## RPS13 Ribosomal protein S13, Canis lupus

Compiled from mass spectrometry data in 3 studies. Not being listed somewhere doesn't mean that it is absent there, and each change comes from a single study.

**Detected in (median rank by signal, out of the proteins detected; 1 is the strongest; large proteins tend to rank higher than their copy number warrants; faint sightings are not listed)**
- endothelial colony-forming cells  #180 of 7200 (1 study)
- mammary tumor  #640 of 2000 (1 study)

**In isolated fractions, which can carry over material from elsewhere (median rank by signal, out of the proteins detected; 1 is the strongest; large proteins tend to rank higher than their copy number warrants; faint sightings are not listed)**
- cecum, mucus  #530 of 2700 (1 study)
- jejunum, mucus  #610 of 3500 (1 study)
- distal colon, mucus  #640 of 3600 (1 study)
- ileum, mucus  #640 of 3100 (1 study)
- duodenum, mucus  #680 of 3300 (1 study)
- proximal colon, mucus  #840 of 3200 (1 study)